== Vsig10l (V-set and immunoglobulin domain-containing protein 10-like) in Mus musculus ==

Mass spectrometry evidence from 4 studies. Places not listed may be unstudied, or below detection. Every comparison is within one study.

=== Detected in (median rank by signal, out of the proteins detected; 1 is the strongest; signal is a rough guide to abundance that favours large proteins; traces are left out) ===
- saliva	#1300 of 2700 (1 study)
- mast cells	#4600 of 6600 (1 study)

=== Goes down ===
- mouse EPP2 pancreatic cancer cells with doxycycline-induced Cas9; Ctu1 knockout vs control, both with 50 nM rapamycin: 1.5x (n=5)
- mouse EPP2 pancreatic cancer cells with doxycycline-induced Cas9; Elp3 knockout vs control, both with 50 nM rapamycin: 1.7x (n=5)
- cultured primary mouse mast cells; IL-4 vs untreated: 2.3x (n=4)
- cultured primary mouse mast cells; IgE and IL-4 vs untreated: 1.9x (n=4)
- cultured primary mouse mast cells; IgE and IL-33 vs untreated: 2x (n=4)
- cultured primary mouse mast cells; IL-4 and IL-33 vs untreated: 2.3x (n=4)
- cultured primary mouse mast cells; IgE, IL-4 and IL-33 vs untreated: 2.8x (n=4)

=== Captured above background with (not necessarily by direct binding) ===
- lysosome immunoprecipitates from liver of adult mice; LysoTag (L+) lysosome IP vs control (L-) IP: 43x (n=3)